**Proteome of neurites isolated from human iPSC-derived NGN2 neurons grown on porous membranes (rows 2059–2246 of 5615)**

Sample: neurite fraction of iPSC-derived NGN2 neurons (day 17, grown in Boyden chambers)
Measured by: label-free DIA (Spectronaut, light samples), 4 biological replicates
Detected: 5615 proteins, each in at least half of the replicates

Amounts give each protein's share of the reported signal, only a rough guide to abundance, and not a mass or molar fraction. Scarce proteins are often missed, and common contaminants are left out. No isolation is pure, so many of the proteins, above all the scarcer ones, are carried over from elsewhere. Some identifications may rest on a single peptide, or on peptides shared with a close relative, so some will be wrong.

MRPL3 — 57 ppm
RPS3A — 57 ppm
SEPTIN8 — 57 ppm
CDK2 — 57 ppm, found in 3 of 4
SNRPA — 57 ppm, found in 3 of 4
REPS1 — 57 ppm
ACOT13 — 57 ppm
PDPR — 56 ppm
CD200 — 56 ppm
DUT — 56 ppm
SLK — 56 ppm
SNX9 — 56 ppm
EPS15 — 56 ppm
SPEM2 — 56 ppm
GNG8 — 56 ppm
CD151 — 56 ppm
NXN — 56 ppm
STK11IP — 56 ppm
TWF2 — 56 ppm
CNPY2 — 56 ppm
RPL31 — 56 ppm
PDCD5 — 56 ppm
ARMC1 — 56 ppm
SERBP1 — 56 ppm
SLC8A2 — 56 ppm
BCAT2 — 56 ppm
PHACTR1 — 56 ppm
ADD3 — 56 ppm
ROR2 — 56 ppm
SRP68 — 56 ppm
STMN4 — 56 ppm, found in 3 of 4
PDK3 — 56 ppm
CRYZ — 56 ppm
EIF2B4 — 56 ppm
DNAJC18 — 56 ppm, found in 3 of 4
KRR1 — 56 ppm
RAD23B — 55 ppm
SYN2 — 55 ppm
ADISSP — 55 ppm
ASNS — 55 ppm
TMEM163 — 55 ppm
CCDC127 — 55 ppm
UCHL5 — 55 ppm
CEPT1 — 55 ppm
TAOK1 — 55 ppm
SRRM2 — 55 ppm, found in 2 of 4
ODAD3 — 55 ppm, found in 2 of 4
OXA1L — 55 ppm
DLG3 — 55 ppm
CRK — 55 ppm
TFRC — 55 ppm
TFAM — 55 ppm
GRM2 — 55 ppm
TTC28 — 55 ppm
TRAPPC3 — 55 ppm
PTDSS2 — 55 ppm
BZW1 — 55 ppm
MFN1 — 55 ppm
IDE — 55 ppm
SIGMAR1 — 54 ppm
SH3KBP1 — 54 ppm
CD99L2 — 54 ppm
ACTL6B — 54 ppm
STXBP5 — 54 ppm
COX5A — 54 ppm
ERLIN1 — 54 ppm
DTNA — 54 ppm
KIF26A — 54 ppm
OCRL — 54 ppm
RTL8C — 54 ppm
MCM4 — 54 ppm
CARS2 — 54 ppm
DERA — 54 ppm
UQCRQ — 54 ppm
CACNB1 — 54 ppm
ILF3 — 54 ppm
KARS1 — 54 ppm
NAXD — 54 ppm
ORMDL1 — 54 ppm
RALGAPA1 — 54 ppm
FADS2 — 54 ppm
FAM234A — 54 ppm
GNAL — 53 ppm
LLGL1 — 53 ppm
GPAA1 — 53 ppm
CLDND1 — 53 ppm
SNAP29 — 53 ppm
LZTS3 — 53 ppm, found in 2 of 4
GABBR2 — 53 ppm
SNPH — 53 ppm
GMPS — 53 ppm
PPP1R12A — 53 ppm
AGRN — 53 ppm
PDLIM4 — 53 ppm
RPS4Y1 — 53 ppm, found in 3 of 4
NUP98 — 53 ppm
MCM5 — 53 ppm
PLCB4 — 53 ppm
RIPOR1 — 53 ppm
FAM210B — 53 ppm
POLDIP3 — 53 ppm
RAB33B — 53 ppm
RPL13A — 53 ppm
TRIM46 — 53 ppm
MRPS9 — 53 ppm
SSR3 — 53 ppm
SUGT1 — 52 ppm
OXR1 — 52 ppm
RPS19 — 52 ppm
TMEM151A — 52 ppm
AKR1C2 — 52 ppm
RAB30 — 52 ppm
VPS13A — 52 ppm
PCYT2 — 52 ppm
SLC1A5 — 52 ppm
DERL2 — 52 ppm
STMN3 — 52 ppm, found in 3 of 4
BPNT1 — 52 ppm
KIFAP3 — 52 ppm
PPFIA1 — 52 ppm
ELP1 — 52 ppm
TMED5 — 52 ppm
CUL5 — 52 ppm
DAB2IP — 52 ppm
EXOSC10 — 52 ppm
PRKAA2 — 52 ppm
SUCLA2 — 52 ppm
PWP2 — 52 ppm
RASA1 — 52 ppm
MRPS17 — 52 ppm
AP3B1 — 52 ppm
EIF3A — 52 ppm
MAST1 — 52 ppm
MRPL44 — 52 ppm
DISP2 — 51 ppm
FXYD6 — 51 ppm
VAV2 — 51 ppm
JMY — 51 ppm, found in 3 of 4
SELENBP1 — 51 ppm
UQCC1 — 51 ppm
NACA — 51 ppm
TBRG4 — 51 ppm
MRPL37 — 51 ppm
DNAJC5 — 51 ppm
MAIP1 — 51 ppm
MIEF1 — 51 ppm
SELENOT — 51 ppm
GBE1 — 51 ppm
TRAPPC2/TRAPPC2B — 51 ppm
PPM1E — 51 ppm
RMND1 — 51 ppm
GSPT2 — 51 ppm
TMCC1 — 51 ppm
TMEM106B — 51 ppm
ABHD11 — 51 ppm
CXXC1 — 51 ppm, found in 3 of 4
FIBP — 51 ppm
PXN — 51 ppm
MRPS16 — 51 ppm
CADM4 — 51 ppm
FAM167A — 51 ppm
PCTP — 51 ppm, found in 3 of 4
PPIH — 51 ppm
HERC4 — 50 ppm
CUEDC1 — 50 ppm
ETHE1 — 50 ppm
GBA1 — 50 ppm
ACBD6 — 50 ppm
INTS3 — 50 ppm
TBC1D9B — 50 ppm
RPA3 — 50 ppm, found in 3 of 4
MT-ND4 — 50 ppm
LIPI — 50 ppm
MON2 — 50 ppm
RPS2 — 50 ppm
MRPL46 — 50 ppm
APEX1 — 50 ppm
EXOC6 — 50 ppm
THSD7A — 50 ppm
RRS1 — 50 ppm, found in 2 of 4
USP25 — 50 ppm, found in 3 of 4
C8orf82 — 50 ppm
CDK5RAP3 — 50 ppm
RAB9A — 50 ppm
EPHA5 — 50 ppm
USP12 — 50 ppm
IARS1 — 50 ppm
TSC22D2 — 50 ppm